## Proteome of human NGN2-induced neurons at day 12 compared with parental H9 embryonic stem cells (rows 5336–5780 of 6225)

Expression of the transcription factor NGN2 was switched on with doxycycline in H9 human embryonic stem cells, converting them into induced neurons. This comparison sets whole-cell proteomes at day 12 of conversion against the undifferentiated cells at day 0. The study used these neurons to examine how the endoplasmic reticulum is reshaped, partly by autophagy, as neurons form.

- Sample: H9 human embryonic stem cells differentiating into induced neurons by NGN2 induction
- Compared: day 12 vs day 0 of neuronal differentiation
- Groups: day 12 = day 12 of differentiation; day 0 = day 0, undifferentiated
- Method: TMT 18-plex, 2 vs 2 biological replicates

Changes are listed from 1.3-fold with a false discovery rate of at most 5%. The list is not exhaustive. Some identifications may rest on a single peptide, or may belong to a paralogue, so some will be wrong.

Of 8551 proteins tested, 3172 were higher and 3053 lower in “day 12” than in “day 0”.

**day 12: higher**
Symbol	Description	Fold	Consistent replicates
KIF2A	Kinesin-like protein KIF2A	1.5x	2/2
PDGFRA	Platelet-derived growth factor receptor alpha	1.5x	2/2
TSEN15	tRNA-splicing endonuclease subunit Sen15	1.5x	2/2
ERBIN	Erbin	1.5x	2/2
WASHC5	WASH complex subunit 5	1.5x	2/2
PFDN1	Prefoldin subunit 1	1.5x	2/2
LMAN2L	VIP36-like protein	1.5x	2/2
SLC25A22	Mitochondrial glutamate carrier 1	1.5x	2/2
MEX3A	RNA-binding protein MEX3A	1.5x	2/2
RAB5C	Ras-related protein Rab-5C	1.5x	2/2
APOO	MICOS complex subunit MIC26	1.5x	2/2
GK	Glycerol kinase	1.5x	2/2
MFN2	Mitofusin-2	1.5x	2/2
ATP6V1F	V-type proton ATPase subunit F	1.5x	2/2
PUM2	Pumilio homolog 2	1.5x	2/2
PFDN6	Prefoldin subunit 6	1.5x	2/2
PARVA	Alpha-parvin	1.5x	2/2
SUMF2	Inactive C-alpha-formylglycine-generating enzyme 2	1.5x	2/2
MCOLN3	Mucolipin-3	1.5x	2/2
RBM10	RNA-binding protein 10	1.5x	2/2
LIN54	Protein lin-54 homolog	1.5x	2/2
MKRN2	E3 ubiquitin-protein ligase makorin-2	1.5x	2/2
SRPRB	Signal recognition particle receptor subunit beta	1.5x	2/2
VPS41	Vacuolar protein sorting-associated protein 41 homolog	1.5x	2/2
CASC3	Protein CASC3	1.5x	2/2
POLB	DNA polymerase beta	1.5x	2/2
MTRF1L	Peptide chain release factor 1-like, mitochondrial	1.5x	2/2
CAMTA2	Calmodulin-binding transcription activator 2	1.5x	2/2
PLEKHJ1	Pleckstrin homology domain-containing family J member 1	1.5x	2/2
GSTT2	Glutathione S-transferase theta-2	1.5x	2/2
MKRN1	E3 ubiquitin-protein ligase makorin-1	1.5x	2/2
ETFA	Electron transfer flavoprotein subunit alpha, mitochondrial	1.5x	2/2
THTPA	Thiamine-triphosphatase	1.5x	2/2
BCR	Breakpoint cluster region protein	1.5x	2/2
ASL	Argininosuccinate lyase	1.5x	2/2
TADA2B	Transcriptional adapter 2-beta	1.5x	2/2
MAPRE2	Microtubule-associated protein RP/EB family member 2	1.5x	2/2
SETD5	Histone-lysine N-methyltransferase SETD5	1.5x	2/2
PICALM	Phosphatidylinositol-binding clathrin assembly protein	1.5x	2/2
ATG4B	Cysteine protease ATG4B	1.5x	2/2
GLA	Alpha-galactosidase A	1.5x	2/2
SIK2	Serine/threonine-protein kinase SIK2	1.5x	2/2
ZNF629	Zinc finger protein 629	1.5x	2/2
TXNDC16	Thioredoxin domain-containing protein 16	1.5x	2/2
NF1	Neurofibromin	1.5x	2/2
FLOT1	Flotillin-1	1.5x	2/2
SIGMAR1	Sigma non-opioid intracellular receptor 1	1.5x	2/2
TBK1	Serine/threonine-protein kinase TBK1	1.5x	2/2
ZDHHC18	Palmitoyltransferase ZDHHC18	1.5x	2/2
HPF1	Histone PARylation factor 1	1.5x	2/2
MAP3K3	Mitogen-activated protein kinase kinase kinase 3	1.5x	2/2
NFX1	Transcriptional repressor NF-X1	1.5x	2/2
PDE12	2',5'-phosphodiesterase 12	1.5x	2/2
RAB21	Ras-related protein Rab-21	1.5x	2/2
PRRC2B	Protein PRRC2B	1.5x	2/2
GLT8D1	Glycosyltransferase 8 domain-containing protein 1	1.5x	2/2
CDKN2AIP	CDKN2A-interacting protein	1.5x	2/2
SPR	Sepiapterin reductase	1.5x	2/2
MAST2	Microtubule-associated serine/threonine-protein kinase 2	1.5x	2/2
LUC7L2	Putative RNA-binding protein Luc7-like 2	1.5x	2/2
CLCN5	H(+)/Cl(-) exchange transporter 5	1.5x	2/2
HDGF	Hepatoma-derived growth factor	1.5x	2/2
ZBED6	Zinc finger BED domain-containing protein 6	1.5x	2/2
UQCRC2	Cytochrome b-c1 complex subunit 2, mitochondrial	1.5x	2/2
HSF1	Heat shock factor protein 1	1.5x	2/2
CYCS	Cytochrome c	1.5x	2/2
RTN3	Reticulon-3	1.5x	2/2
ABL1	Tyrosine-protein kinase ABL1	1.5x	2/2
AKT2	RAC-beta serine/threonine-protein kinase	1.5x	2/2
NUCB1	Nucleobindin-1	1.5x	2/2
HOXD12	Homeobox protein Hox-D12	1.5x	2/2
GRB2	Growth factor receptor-bound protein 2	1.5x	2/2
PLA2G15	Lysosomal phospholipase A and acyltransferase	1.5x	2/2
USF2	Upstream stimulatory factor 2	1.5x	2/2
ISOC2	Isochorismatase domain-containing protein 2	1.5x	2/2
MMAA	Methylmalonic aciduria type A protein, mitochondrial	1.5x	2/2
AKAP10	A-kinase anchor protein 10, mitochondrial	1.5x	2/2
MID2	Probable E3 ubiquitin-protein ligase MID2	1.5x	2/2
PTPN3	Tyrosine-protein phosphatase non-receptor type 3	1.5x	2/2
CLPTM1L	Lipid scramblase CLPTM1L	1.5x	2/2
CTPS1	CTP synthase 1	1.5x	2/2
PAQR7	Membrane progestin receptor alpha	1.5x	2/2
CRELD2	Protein disulfide isomerase CRELD2	1.5x	2/2
DPP8	Dipeptidyl peptidase 8	1.5x	2/2
YWHAQ	14-3-3 protein theta	1.5x	2/2
ARFGAP3	ADP-ribosylation factor GTPase-activating protein 3	1.4x	2/2
VPS28	Vacuolar protein sorting-associated protein 28 homolog	1.4x	2/2
GBP2	Guanylate-binding protein 2	1.4x	2/2
DDOST	Dolichyl-diphosphooligosaccharide--protein glycosyltransferase 48 kDa subunit	1.4x	2/2
RELCH	RAB11-binding protein RELCH	1.4x	2/2
SHTN1	Shootin-1	1.4x	2/2
PLEKHO1	Pleckstrin homology domain-containing family O member 1	1.4x	2/2
SMIM12	Small integral membrane protein 12	1.4x	2/2
RIMS2	Regulating synaptic membrane exocytosis protein 2	1.4x	2/2
GPS1	COP9 signalosome complex subunit 1	1.4x	2/2
C9orf72	Guanine nucleotide exchange factor C9orf72	1.4x	2/2
POGK	Pogo transposable element with KRAB domain	1.4x	2/2
LAMP1	Lysosome-associated membrane glycoprotein 1	1.4x	2/2
CPNE3	Copine-3	1.4x	2/2
TUBGCP4	Gamma-tubulin complex component 4	1.4x	2/2
SDCBP	Syntenin-1	1.4x	2/2
ZSCAN26	Zinc finger and SCAN domain-containing protein 26	1.4x	2/2
GGNBP2	Gametogenetin-binding protein 2	1.4x	2/2
CGGBP1	CGG triplet repeat-binding protein 1	1.4x	2/2
XPR1	Solute carrier family 53 member 1	1.4x	2/2
SNCA	Alpha-synuclein	1.4x	2/2
PIGS	GPI-anchor transamidase component PIGS	1.4x	2/2
HMGN5	High mobility group nucleosome-binding domain-containing protein 5	1.4x	2/2
TSNAX	Translin-associated protein X	1.4x	2/2
HPS5	BLOC-2 complex member HPS5	1.4x	2/2
PPOX	Protoporphyrinogen oxidase	1.4x	2/2
DECR2	Peroxisomal 2,4-dienoyl-CoA reductase [(3E)-enoyl-CoA-producing]	1.4x	2/2
SEC13	Protein SEC13 homolog	1.4x	2/2
EBAG9	Receptor-binding cancer antigen expressed on SiSo cells	1.4x	2/2
ACOT13	Acyl-coenzyme A thioesterase 13	1.4x	2/2
MSANTD2	Myb/SANT-like DNA-binding domain-containing protein 2	1.4x	2/2
IGF1R	Insulin-like growth factor 1 receptor	1.4x	2/2
SUCLA2	Succinate--CoA ligase [ADP-forming] subunit beta, mitochondrial	1.4x	2/2
PHKB	Phosphorylase b kinase regulatory subunit beta	1.4x	2/2
SH3GLB1	Endophilin-B1	1.4x	2/2
ARPC3	Actin-related protein 2/3 complex subunit 3	1.4x	2/2
SMCR8	Guanine nucleotide exchange protein SMCR8	1.4x	2/2
TVP23C	Golgi apparatus membrane protein TVP23 homolog C	1.4x	2/2
TDRD7	Tudor domain-containing protein 7	1.4x	2/2
KAT14	Cysteine-rich protein 2-binding protein	1.4x	2/2
MAP3K11	Mitogen-activated protein kinase kinase kinase 11	1.4x	2/2
AK2	Adenylate kinase 2, mitochondrial	1.4x	2/2
MIB1	E3 ubiquitin-protein ligase MIB1	1.4x	2/2
TXNDC11	Thioredoxin domain-containing protein 11	1.4x	2/2
SEC24C	Protein transport protein Sec24C	1.4x	2/2
C6orf89	Bombesin receptor-activated protein C6orf89	1.4x	2/2
ERC1	Isoform of Q8IUD2, ELKS/Rab6-interacting/CAST family member 1	1.4x	2/2
MRTFA	Isoform of Q969V6, Myocardin-related transcription factor A	1.4x	2/2
DOK1	Docking protein 1	1.4x	2/2
RAD17	Cell cycle checkpoint protein RAD17	1.4x	2/2
RARA	Retinoic acid receptor alpha	1.4x	2/2
ESYT2	Extended synaptotagmin-2	1.4x	2/2
WDR41	WD repeat-containing protein 41	1.4x	2/2
RP9	Retinitis pigmentosa 9 protein	1.4x	2/2
SRPK2	SRSF protein kinase 2	1.4x	2/2
ATP5F1D	ATP synthase F(1) complex subunit delta, mitochondrial	1.4x	2/2
FUT4	Alpha-(1,3)-fucosyltransferase 4	1.4x	2/2
ALDH7A1	Alpha-aminoadipic semialdehyde dehydrogenase	1.4x	2/2
PCDHB15	Protocadherin beta-15	1.4x	2/2
LHFPL6	LHFPL tetraspan subfamily member 6 protein	1.4x	2/2
CFL1	Cofilin-1	1.4x	2/2
PPP4R3A	Serine/threonine-protein phosphatase 4 regulatory subunit 3A	1.4x	2/2
KIAA1671	Uncharacterized protein KIAA1671	1.4x	2/2
COQ6	Ubiquinone biosynthesis monooxygenase COQ6, mitochondrial	1.4x	2/2
ACVR1	Activin receptor type-1	1.4x	2/2
ACAA1	3-ketoacyl-CoA thiolase, peroxisomal	1.4x	2/2
SKIC3	Superkiller complex protein 3	1.4x	2/2
NAPG	Gamma-soluble NSF attachment protein	1.4x	2/2
FAM20C	Extracellular serine/threonine protein kinase FAM20C	1.4x	2/2
KDSR	3-ketodihydrosphingosine reductase	1.4x	2/2
FIG4	Polyphosphoinositide phosphatase	1.4x	2/2
KLHL24	Kelch-like protein 24	1.4x	2/2
TMEM263	Transmembrane protein 263	1.4x	2/2
CLPP	ATP-dependent Clp protease proteolytic subunit, mitochondrial	1.4x	2/2
TMTC1	Protein O-mannosyl-transferase TMTC1	1.4x	2/2
PIP4K2A	Phosphatidylinositol 5-phosphate 4-kinase type-2 alpha	1.4x	2/2
SCYL2	SCY1-like protein 2	1.4x	2/2
ISOC1	Isochorismatase domain-containing protein 1	1.4x	2/2
MGRN1	E3 ubiquitin-protein ligase MGRN1	1.4x	2/2
IRF2BP1	Interferon regulatory factor 2-binding protein 1	1.4x	2/2
PPP4R2	Serine/threonine-protein phosphatase 4 regulatory subunit 2	1.4x	2/2
COLGALT2	Procollagen galactosyltransferase 2	1.4x	2/2
NCKAP1	Nck-associated protein 1	1.4x	2/2
HNRNPD	Heterogeneous nuclear ribonucleoprotein D0	1.4x	2/2
ATP5F1C	ATP synthase F(1) complex subunit gamma, mitochondrial	1.4x	2/2
B3GALT6	Beta-1,3-galactosyltransferase 6	1.4x	2/2
KAT6A	Histone acetyltransferase KAT6A	1.4x	2/2
ZBTB21	Zinc finger and BTB domain-containing protein 21	1.4x	2/2
LIN37	Protein lin-37 homolog	1.4x	2/2
KCTD5	BTB/POZ domain-containing protein KCTD5	1.4x	2/2
SPIN2B	Spindlin-2B	1.4x	2/2
CEP120	Centrosomal protein of 120 kDa	1.4x	2/2
TUBGCP2	Gamma-tubulin complex component 2	1.4x	2/2
AGO1	Protein argonaute-1	1.4x	2/2
FRA10AC1	Protein FRA10AC1	1.4x	2/2
ANKIB1	Ankyrin repeat and IBR domain-containing protein 1	1.4x	2/2
PEG10	Retrotransposon-derived protein PEG10	1.4x	2/2
TAF9B	Transcription initiation factor TFIID subunit 9B	1.4x	2/2
RABL6	Rab-like protein 6	1.4x	2/2
ASH2L	Set1/Ash2 histone methyltransferase complex subunit ASH2	1.4x	2/2
THYN1	Thymocyte nuclear protein 1	1.4x	2/2
DHRS1	Dehydrogenase/reductase SDR family member 1	1.4x	2/2
APPL1	DCC-interacting protein 13-alpha	1.4x	2/2
MLX	Max-like protein X	1.4x	2/2
KIDINS220	Kinase D-interacting substrate of 220 kDa	1.4x	2/2
EPS15	Epidermal growth factor receptor substrate 15	1.4x	2/2
CPT2	Carnitine O-palmitoyltransferase 2, mitochondrial	1.4x	2/2
HIP1	Huntingtin-interacting protein 1	1.4x	2/2
EPN1	Epsin-1	1.4x	2/2
PIGK	GPI-anchor transamidase	1.4x	2/2
OARD1	ADP-ribose glycohydrolase OARD1	1.4x	2/2
UBA2	SUMO-activating enzyme subunit 2	1.4x	2/2
RAB2A	Ras-related protein Rab-2A	1.4x	2/2
WNK4	Serine/threonine-protein kinase WNK4	1.4x	2/2
TAOK2	Serine/threonine-protein kinase TAO2	1.4x	2/2
ACOT2	Acyl-coenzyme A thioesterase 2, mitochondrial	1.4x	2/2
PRDX3	Thioredoxin-dependent peroxide reductase, mitochondrial	1.4x	2/2
OSBPL5	Oxysterol-binding protein-related protein 5	1.4x	2/2
AKAP9	A-kinase anchor protein 9	1.4x	2/2
NPEPPS	Puromycin-sensitive aminopeptidase	1.4x	2/2
TRNAU1AP	tRNA selenocysteine 1-associated protein 1	1.4x	2/2
PIAS4	E3 SUMO-protein ligase PIAS4	1.4x	2/2
OGDH	2-oxoglutarate dehydrogenase complex component E1	1.4x	2/2
MIER3	Mesoderm induction early response protein 3	1.4x	2/2
VPS45	Vacuolar protein sorting-associated protein 45	1.4x	2/2
STOML1	Stomatin-like protein 1	1.4x	2/2
PIGT	GPI-anchor transamidase component PIGT	1.4x	2/2
PPP3R1	Calcineurin subunit B type 1	1.4x	2/2
SH3KBP1	SH3 domain-containing kinase-binding protein 1	1.4x	2/2
RAP2C	Ras-related protein Rap-2c	1.4x	2/2
MED17	Mediator of RNA polymerase II transcription subunit 17	1.4x	2/2
TPM4	Tropomyosin alpha-4 chain	1.4x	2/2
GALK1	Galactokinase	1.4x	2/2
BLOC1S4	Biogenesis of lysosome-related organelles complex 1 subunit 4	1.4x	2/2
IDH3B	Isocitrate dehydrogenase [NAD] subunit beta, mitochondrial	1.4x	2/2
FXN	Frataxin, mitochondrial	1.4x	2/2
KLHL9	Kelch-like protein 9	1.4x	2/2
SELENOM	Selenoprotein M	1.4x	2/2

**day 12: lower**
Symbol	Name	Fold	Consistent replicates
STIP1	Stress-induced-phosphoprotein 1	1.4x	2/2
BCL7B	B-cell CLL/lymphoma 7 protein family member B	1.4x	2/2
ACAP2	Arf-GAP with coiled-coil, ANK repeat and PH domain-containing protein 2	1.4x	2/2
POLR3B	DNA-directed RNA polymerase III subunit RPC2	1.4x	2/2
NEMF	Ribosome quality control complex subunit NEMF	1.4x	2/2
PIK3R2	Phosphatidylinositol 3-kinase regulatory subunit beta	1.4x	2/2
MMS22L	Protein MMS22-like	1.4x	2/2
USP34	Ubiquitin carboxyl-terminal hydrolase 34	1.4x	2/2
MLLT1	Protein ENL	1.4x	2/2
DNAJC7	DnaJ homolog subfamily C member 7	1.4x	2/2
ESS2	Splicing factor ESS-2 homolog	1.4x	2/2
SIK3	Serine/threonine-protein kinase SIK3	1.4x	2/2
MRPL15	Large ribosomal subunit protein uL15m	1.4x	2/2
WDR89	WD repeat-containing protein 89	1.4x	2/2
TBC1D22B	TBC1 domain family member 22B	1.4x	2/2
PGPEP1	Pyroglutamyl-peptidase 1	1.4x	2/2
POLL	DNA polymerase lambda	1.4x	2/2
MDP1	Magnesium-dependent phosphatase 1	1.4x	2/2
STIM2	Stromal interaction molecule 2	1.4x	2/2
MACC1	Metastasis-associated in colon cancer protein 1	1.4x	2/2
INPP5B	Type II inositol 1,4,5-trisphosphate 5-phosphatase	1.4x	2/2
CSPG4	Chondroitin sulfate proteoglycan 4	1.4x	2/2
SAFB	Scaffold attachment factor B1	1.4x	2/2
ELOVL6	Very long chain fatty acid elongase 6	1.4x	2/2
DCAF11	DDB1- and CUL4-associated factor 11	1.4x	2/2
GPS2	G protein pathway suppressor 2	1.4x	2/2
LENG8	Leukocyte receptor cluster member 8	1.4x	2/2
LRRC8A	Volume-regulated anion channel subunit LRRC8A	1.4x	2/2
ZRANB3	DNA annealing helicase and endonuclease ZRANB3	1.4x	2/2
LIG3	DNA ligase 3	1.4x	2/2
POP1	Ribonucleases P/MRP protein subunit POP1	1.4x	2/2
SUGT1	Protein SGT1 homolog	1.4x	2/2
CEP350	Centrosome-associated protein 350	1.4x	2/2
GRK3	G protein-coupled receptor kinase 3	1.4x	2/2
DCTPP1	dCTP pyrophosphatase 1	1.4x	2/2
ADA	Adenosine deaminase	1.4x	2/2
GATAD1	GATA zinc finger domain-containing protein 1	1.4x	2/2
ZNF212	Zinc finger protein 212	1.4x	2/2
PPP6R3	Serine/threonine-protein phosphatase 6 regulatory subunit 3	1.4x	2/2
CYB5A	Cytochrome b5	1.4x	2/2
MBIP	MAP3K12-binding inhibitory protein 1	1.4x	2/2
TSPYL2	Testis-specific Y-encoded-like protein 2	1.4x	2/2
TRMT2A	tRNA (uracil-5-)-methyltransferase homolog A	1.4x	2/2
PMPCA	Mitochondrial-processing peptidase subunit alpha	1.4x	2/2
STX10	Syntaxin-10	1.4x	2/2
TRIM28	Transcription intermediary factor 1-beta	1.4x	2/2
POLR2D	DNA-directed RNA polymerase II subunit RPB4	1.4x	2/2
WDCP	WD repeat and coiled-coil-containing protein	1.4x	2/2
CPD	Carboxypeptidase D	1.4x	2/2
MICU2	Calcium uptake protein 2, mitochondrial	1.4x	2/2
HAUS5	HAUS augmin-like complex subunit 5	1.4x	2/2
AHCYL2	Adenosylhomocysteinase 3	1.4x	2/2
NDNF	Protein NDNF	1.4x	2/2
EXT2	Exostosin-2	1.4x	2/2
SGCE	Epsilon-sarcoglycan	1.4x	2/2
SH3GL1	Endophilin-A2	1.4x	2/2
ASTN2	Astrotactin-2	1.4x	2/2
MRPL4	Large ribosomal subunit protein uL4m	1.4x	2/2
GSR	Glutathione reductase, mitochondrial	1.4x	2/2
DHX57	Putative ATP-dependent RNA helicase DHX57	1.4x	2/2
ISCA2	Iron-sulfur cluster assembly 2 homolog, mitochondrial	1.4x	2/2
MRPS18A	Large ribosomal subunit protein mL66	1.4x	2/2
SPCS1	Isoform of Q9Y6A9, Microsomal signal peptidase 12 kDa subunit	1.4x	2/2
QRSL1	Glutamyl-tRNA(Gln) amidotransferase subunit A, mitochondrial	1.4x	2/2
ERCC3	General transcription and DNA repair factor IIH helicase/translocase subunit XPB	1.4x	2/2
MRPL37	Large ribosomal subunit protein mL37	1.4x	2/2
PET117	Protein PET117 homolog, mitochondrial	1.4x	2/2
SAC3D1	SAC3 domain-containing protein 1	1.4x	2/2
PLCH1	1-phosphatidylinositol 4,5-bisphosphate phosphodiesterase eta-1	1.4x	2/2
RIC8B	Chaperone Ric-8B	1.4x	2/2
EPHB1	Ephrin type-B receptor 1	1.4x	2/2
CRLF3	Cytokine receptor-like factor 3	1.4x	2/2
RAB3GAP2	Rab3 GTPase-activating protein non-catalytic subunit	1.4x	2/2
PATZ1	POZ-, AT hook-, and zinc finger-containing protein 1	1.4x	2/2
NSUN6	tRNA (cytosine(72)-C(5))-methyltransferase NSUN6	1.4x	2/2
DNAJC4	DnaJ homolog subfamily C member 4	1.4x	2/2
HSPA8	Heat shock cognate 71 kDa protein	1.4x	2/2
BUB3	Mitotic checkpoint protein BUB3	1.4x	2/2
UHRF1	E3 ubiquitin-protein ligase UHRF1	1.4x	2/2
CCT7	T-complex protein 1 subunit eta	1.4x	2/2
GALT	Galactose-1-phosphate uridylyltransferase	1.4x	2/2
ZNF8	Zinc finger protein 8	1.4x	2/2
NR1H2	Oxysterols receptor LXR-beta	1.4x	2/2
VWA8	von Willebrand factor A domain-containing protein 8	1.4x	2/2
HEBP1	Heme-binding protein 1	1.4x	2/2
ETAA1	Ewing's tumor-associated antigen 1	1.4x	2/2
MRPS30	Large ribosomal subunit protein mL65	1.4x	2/2
PGRMC2	Membrane-associated progesterone receptor component 2	1.4x	2/2
STON1	Stonin-1	1.4x	2/2
RAB5A	Ras-related protein Rab-5A	1.4x	2/2
NHS	Actin remodeling regulator NHS	1.4x	2/2
ZC3H4	Zinc finger CCCH domain-containing protein 4	1.4x	2/2
TOR1AIP2	Torsin-1A-interacting protein 2	1.4x	2/2
COP1	E3 ubiquitin-protein ligase COP1	1.4x	2/2
PXK	PX domain-containing protein kinase-like protein	1.4x	2/2
PTPN18	Tyrosine-protein phosphatase non-receptor type 18	1.4x	2/2
RBBP6	E3 ubiquitin-protein ligase RBBP6	1.4x	2/2
DENR	Density-regulated protein	1.4x	2/2
MIDN	Midnolin	1.4x	2/2
WDR44	WD repeat-containing protein 44	1.4x	2/2
FKBP14	Peptidyl-prolyl cis-trans isomerase FKBP14	1.4x	2/2
NCLN	BOS complex subunit NCLN	1.4x	2/2
TMCO1	Calcium load-activated calcium channel	1.4x	2/2
CSTF1	Cleavage stimulation factor subunit 1	1.4x	2/2
BICD2	Protein bicaudal D homolog 2	1.4x	2/2
TARS2	Threonine--tRNA ligase, mitochondrial	1.4x	2/2
DCAF15	DDB1- and CUL4-associated factor 15	1.4x	2/2
UBE2T	Ubiquitin-conjugating enzyme E2 T	1.4x	2/2
CYC1	Cytochrome c1, heme protein, mitochondrial	1.4x	2/2
TPM2	Tropomyosin beta chain	1.4x	2/2
SYN2	Synapsin-2	1.4x	2/2
SORD	Sorbitol dehydrogenase	1.4x	2/2
PSMG2	Proteasome assembly chaperone 2	1.4x	2/2
DOT1L	Histone-lysine N-methyltransferase, H3 lysine-79 specific	1.4x	2/2
NUP88	Nuclear pore complex protein Nup88	1.4x	2/2
TTC14	Tetratricopeptide repeat protein 14	1.4x	2/2
NXF1	Nuclear RNA export factor 1	1.4x	2/2
ETF1	Eukaryotic peptide chain release factor subunit 1	1.4x	2/2
NFRKB	Nuclear factor related to kappa-B-binding protein	1.4x	2/2
PAXBP1	PAX3- and PAX7-binding protein 1	1.4x	2/2
DHX15	ATP-dependent RNA helicase DHX15	1.4x	2/2
MIA3	Transport and Golgi organization protein 1 homolog	1.4x	2/2
INO80	Chromatin-remodeling ATPase INO80	1.4x	2/2
PBRM1	Protein polybromo-1	1.4x	2/2
MYO1D	Unconventional myosin-Id	1.4x	2/2
ATP1A1	Sodium/potassium-transporting ATPase subunit alpha-1	1.4x	2/2
DLG5	Disks large homolog 5	1.4x	2/2
ZC3H18	Zinc finger CCCH domain-containing protein 18	1.4x	2/2
HSPA5	Endoplasmic reticulum chaperone BiP	1.4x	2/2
MIIP	Migration and invasion-inhibitory protein	1.4x	2/2
PDPR	Pyruvate dehydrogenase phosphatase regulatory subunit, mitochondrial	1.4x	2/2
MOGS	Mannosyl-oligosaccharide glucosidase	1.4x	2/2
METTL13	eEF1A lysine and N-terminal methyltransferase	1.4x	2/2
DNAJB14	DnaJ homolog subfamily B member 14	1.4x	2/2
FAM234A	Protein FAM234A	1.4x	2/2
ODF2	Outer dense fiber protein 2	1.4x	2/2
ANKRD17	Ankyrin repeat domain-containing protein 17	1.4x	2/2
WTAP	Pre-mRNA-splicing regulator WTAP	1.4x	2/2
PFKFB2	6-phosphofructo-2-kinase/fructose-2,6-bisphosphatase 2	1.4x	2/2
SNCB	Beta-synuclein	1.4x	2/2
MRPL3	Large ribosomal subunit protein uL3m	1.4x	2/2
CTH	Cystathionine gamma-lyase	1.4x	2/2
TARBP2	RISC-loading complex subunit TARBP2	1.4x	2/2
ZNF143	Zinc finger protein 143	1.4x	2/2
CETN3	Centrin-3	1.4x	2/2
LARP4B	La-related protein 4B	1.4x	2/2
FBXL18	F-box/LRR-repeat protein 18	1.4x	2/2
ANTXR1	Anthrax toxin receptor 1	1.4x	2/2
GSPT2	Eukaryotic peptide chain release factor GTP-binding subunit ERF3B	1.4x	2/2
PMEL	Melanocyte protein PMEL	1.4x	2/2
HMGN3	High mobility group nucleosome-binding domain-containing protein 3	1.4x	2/2
DNAJA2	DnaJ homolog subfamily A member 2	1.4x	2/2
SMIM19	Small integral membrane protein 19	1.4x	2/2
CNOT11	CCR4-NOT transcription complex subunit 11	1.4x	2/2
SIN3A	Paired amphipathic helix protein Sin3a	1.4x	2/2
VPS13B	Intermembrane lipid transfer protein VPS13B	1.4x	2/2
PLEKHG5	Pleckstrin homology domain-containing family G member 5	1.4x	2/2
FEZ2	Fasciculation and elongation protein zeta-2	1.4x	2/2
PELO	Protein pelota homolog	1.4x	2/2
ARL6IP4	ADP-ribosylation factor-like protein 6-interacting protein 4	1.4x	2/2
BCAM	Basal cell adhesion molecule	1.4x	2/2
DHX35	Probable ATP-dependent RNA helicase DHX35	1.4x	2/2
TPD52L2	Tumor protein D54	1.4x	2/2
CTCF	Transcriptional repressor CTCF	1.4x	2/2
WDFY2	WD repeat and FYVE domain-containing protein 2	1.4x	2/2
SMYD4	Protein-lysine N-methyltransferase SMYD4	1.4x	2/2
RHEB	GTP-binding protein Rheb	1.4x	2/2
CCT2	T-complex protein 1 subunit beta	1.4x	2/2
NUDT7	Peroxisomal coenzyme A diphosphatase NUDT7	1.4x	2/2
SELENOF	Selenoprotein F	1.4x	2/2
ANGEL2	Protein angel homolog 2	1.4x	2/2
BFAR	Bifunctional apoptosis regulator	1.4x	2/2
RNF141	RING finger protein 141	1.4x	2/2
AXIN1	Axin-1	1.4x	2/2
UBXN4	UBX domain-containing protein 4	1.4x	2/2
GCLC	Glutamate--cysteine ligase catalytic subunit	1.4x	2/2
CNPY2	Protein canopy homolog 2	1.4x	2/2
EHD3	EH domain-containing protein 3	1.4x	2/2
KIFBP	KIF-binding protein	1.4x	2/2
LRWD1	Leucine-rich repeat and WD repeat-containing protein 1	1.4x	2/2
RAB13	Ras-related protein Rab-13	1.4x	2/2
ZNF202	Zinc finger protein 202	1.4x	2/2
SELENOO	Protein adenylyltransferase SelO, mitochondrial	1.4x	2/2
IGFBP2	Insulin-like growth factor-binding protein 2	1.4x	2/2
SPG7	Mitochondrial inner membrane m-AAA protease component paraplegin	1.4x	2/2
BRAT1	Integrator complex assembly factor BRAT1	1.4x	2/2
NCOR2	Nuclear receptor corepressor 2	1.4x	2/2
ZMPSTE24	CAAX prenyl protease 1 homolog	1.4x	2/2
FUZ	Protein fuzzy homolog	1.4x	2/2
ZNF43	Zinc finger protein 43	1.4x	2/2
ST3GAL6	Type 2 lactosamine alpha-2,3-sialyltransferase	1.4x	2/2
PRDM10	PR domain zinc finger protein 10	1.4x	2/2
WDFY1	WD repeat and FYVE domain-containing protein 1	1.4x	2/2
CKAP2	Cytoskeleton-associated protein 2	1.4x	2/2
STK11	Serine/threonine-protein kinase STK11	1.4x	2/2
PKD2	Polycystin-2	1.4x	2/2
SLC25A19	Mitochondrial thiamine pyrophosphate carrier	1.4x	2/2
GLS	Glutaminase kidney isoform, mitochondrial	1.4x	2/2
SMPD2	Sphingomyelin phosphodiesterase 2	1.4x	2/2
SBK1	Serine/threonine-protein kinase SBK1	1.4x	2/2
UCK1	Uridine-cytidine kinase 1	1.4x	2/2
ZNF512B	Zinc finger protein 512B	1.4x	2/2
TOMM40	Mitochondrial import receptor subunit TOM40 homolog	1.4x	2/2
SACM1L	Phosphatidylinositol-3-phosphatase SAC1	1.4x	2/2
FDPS	Farnesyl pyrophosphate synthase	1.4x	2/2
BAHD1	Bromo adjacent homology domain-containing 1 protein	1.4x	2/2
ABHD17C	Alpha/beta hydrolase domain-containing protein 17C	1.4x	2/2
FAM114A1	Protein NOXP20	1.4x	2/2
NUDCD2	NudC domain-containing protein 2	1.4x	2/2
POLR2E	DNA-directed RNA polymerases I, II, and III subunit RPABC1	1.4x	2/2
SMAD4	Mothers against decapentaplegic homolog 4	1.4x	2/2
DOHH	Deoxyhypusine hydroxylase	1.4x	2/2
CCPG1	Cell cycle progression protein 1	1.4x	2/2
JMJD4	2-oxoglutarate and iron-dependent oxygenase JMJD4	1.4x	2/2
HCCS	Holocytochrome c-type synthase	1.4x	2/2
SELENOS	Selenoprotein S	1.4x	2/2
UBL7	Ubiquitin-like protein 7	1.4x	2/2
NUDT15	Nucleotide triphosphate diphosphatase NUDT15	1.4x	2/2
FBXL19	F-box/LRR-repeat protein 19	1.4x	2/2
LEO1	RNA polymerase-associated protein LEO1	1.4x	2/2
PACSIN2	Protein kinase C and casein kinase substrate in neurons protein 2	1.4x	2/2
ZXDC	Zinc finger protein ZXDC	1.4x	2/2